## Danio rerio Paraspeckle component 1 (pspc1)

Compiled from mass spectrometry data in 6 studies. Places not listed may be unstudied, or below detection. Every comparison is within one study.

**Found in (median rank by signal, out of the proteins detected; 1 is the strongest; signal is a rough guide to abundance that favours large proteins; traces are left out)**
  embryo: no. 310 of 7700 (1 study)
  brain: no. 270 of 800 (1 study)
  retina: no. 610 of 1300 (1 study)
  larva: no. 2900 of 6000 (1 study)
  PAC2 cells: no. 3200 of 6400 (1 study)
  atrium: no. 3300 of 5300 (1 study)
  ventricle: no. 3500 of 5000 (1 study)